rplS (50S ribosomal protein L19) in Aggregatibacter aphrophilus

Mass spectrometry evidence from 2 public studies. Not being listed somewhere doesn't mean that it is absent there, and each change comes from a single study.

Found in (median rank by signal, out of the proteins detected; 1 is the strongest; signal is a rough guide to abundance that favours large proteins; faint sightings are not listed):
cultured cells | #100 of 1600 (1 study)

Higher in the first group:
immortalized human gingival keratinocyte HGEK-16 cells | HK83 Δhcp vs wild-type HK83, both with A. actinomycetemcomitans JP2 | 2.2× (n=6)
immortalized human gingival keratinocyte HGEK-16 cells | HK83 Δtle5 Δglh vs wild-type HK83, both with A. actinomycetemcomitans JP2 | 2.9× (n=6)